# ATP-dependent protease ATPase subunit HslU (hslU), Proteus mirabilis

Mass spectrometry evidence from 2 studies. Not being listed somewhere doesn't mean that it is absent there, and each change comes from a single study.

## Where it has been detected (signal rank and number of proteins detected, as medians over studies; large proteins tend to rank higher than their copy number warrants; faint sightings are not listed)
biofilm (Proteus mirabilis with Escherichia coli with Enterococcus faecalis); rank 170 of 5700 (1 study)
biofilm (Proteus mirabilis with Escherichia coli); rank 180 of 5300 (1 study)
cultured cells; rank 110 of 1700 (1 study)
biofilm (Proteus mirabilis with Enterococcus faecalis); rank 220 of 5000 (1 study)